**Arabidopsis thaliana At5g51830 Probable fructokinase-7**

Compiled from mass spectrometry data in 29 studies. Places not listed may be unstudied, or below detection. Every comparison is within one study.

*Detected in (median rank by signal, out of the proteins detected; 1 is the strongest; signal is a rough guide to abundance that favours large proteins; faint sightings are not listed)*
seed [#1100 of 7800 (1 study)]
mature pollen [#880 of 3700 (1 study)]
cell suspension culture [#1200 of 4800 (1 study)]
root [#1400 of 6600 (5 studies, 280 to 2600)]
seedling (Arabidopsis thaliana with Actinacidiphila cocklensis) [#960 of 2400 (1 study)]
cultured cells [#1400 of 5100 (2 studies, 880 to 2000)]
seedling (Arabidopsis thaliana with Actinacidiphila bryophytorum) [#1000 of 2400 (1 study)]
shoot [#1600 of 5300 (2 studies, 1400 to 1900)]
seedling [#1700 of 4700 (13 studies, middle half 1400 to 2400)]
dry seed [#1400 of 2800 (1 study)]
leaf epidermis [#2400 of 3700 (1 study)]
whole plant [#4600 of 7700 (2 studies, 1900 to 7300)]

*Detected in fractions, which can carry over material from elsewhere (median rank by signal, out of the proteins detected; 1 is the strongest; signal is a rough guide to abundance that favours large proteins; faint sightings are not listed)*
cell suspension culture, soluble fraction [#650 of 6000 (1 study)]
seed, monosomes [#1400 of 6300 (1 study)]

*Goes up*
pNHP1 line vs wild type [leaves of 28-day-old Arabidopsis thaliana plants]: 2.7× (n=3)
pNHP2 line vs wild type [leaves of 28-day-old Arabidopsis thaliana plants]: 3.2× (n=3)
var1-1 mutant vs wild type, under cold stress at 12 °C [whole Arabidopsis thaliana plants]: 3× (n=3)
nitrogen starvation vs control with nitrogen [Arabidopsis thaliana Col-0 plants]: 2.3× (n=4)
nitrogen starvation vs control with nitrogen, in atg5 knockout [Arabidopsis thaliana plants]: 2.1× (n=4)
nitrogen starvation vs control with nitrogen, in atg7 knockout [Arabidopsis thaliana plants]: 2.2× (n=4)
nitrogen starvation vs control with nitrogen, in atg8 nine-gene mutant [Arabidopsis thaliana plants]: 2.1× (n=4)